## PP_2292 – Uncharacterized protein in Pseudomonas putida

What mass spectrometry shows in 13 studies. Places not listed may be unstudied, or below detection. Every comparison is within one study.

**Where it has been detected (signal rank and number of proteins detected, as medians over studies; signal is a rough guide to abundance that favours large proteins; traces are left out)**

cultured cells: no. 460 of 2000 (13 studies, middle half 390 to 780)

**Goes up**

Pseudomonas putida KT2440 wild-type strain cultures | acetate vs glucose as carbon source | 2-fold (n=3)
Pseudomonas putida KT2440 isoprenol-producing CRISPRi strains | CRISPRi of PP_0813, PP_0815, PP_1317 vs control strain | 2.1-fold (n=3)
Pseudomonas putida KT2440 CRISPRi strains engineered for isoprenol production | CRISPRi PP_0813+PP_0814+PP_0815 vs control strain | 1.6-fold (n=3)

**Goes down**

engineered Pseudomonas putida KT2440 strain 2162 cells | gacA deletion vs parent strain | 7.7-fold (n=4)
engineered Pseudomonas putida KT2440 strain grown in M9 minimal medium | L-malate added to D-alanine vs D-alanine alone | 2.1-fold (n=3)
Pseudomonas putida KT2440 strain HGL0640 cultured in M9 glucose medium | isoprenol vs no isoprenol | 2.8-fold (n=3)
cells of engineered Pseudomonas putida KT2440 strains | evolved strain LSM1 vs parental strain JE3692, both in glucose minimal medium | 1.7-fold (n=4)
Pseudomonas putida KT2440 carrying an empty vector | 1 g/L isoprenol vs no isoprenol | 2-fold (n=4)
Pseudomonas putida KT2440 CRISPRi strains engineered for isoprenol production | CRISPRi PP_0751+PP_4191 vs control strain | 1.7-fold (n=3)